# SAUSA300_1090 (Pseudouridine synthase), Staphylococcus aureus

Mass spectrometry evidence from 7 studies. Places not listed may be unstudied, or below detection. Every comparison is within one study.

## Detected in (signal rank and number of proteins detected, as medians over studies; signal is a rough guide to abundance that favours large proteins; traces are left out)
cultured cells	no. 560 of 1400 (7 studies, 290 to 820)

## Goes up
cefazolin (16 µg/mL) vs untreated — Staphylococcus aureus USA300 JE2 cultures in BHI broth — 3.2-fold (n=3)
growth on bovine serum vs growth on BHI — Staphylococcus aureus JE2 (MRSA) cultures grown on agar — 1.9-fold (n=5)
growth in milk vs growth on BHI — Staphylococcus aureus JE2 (MRSA) cultures grown on agar — 1.9-fold (n=5)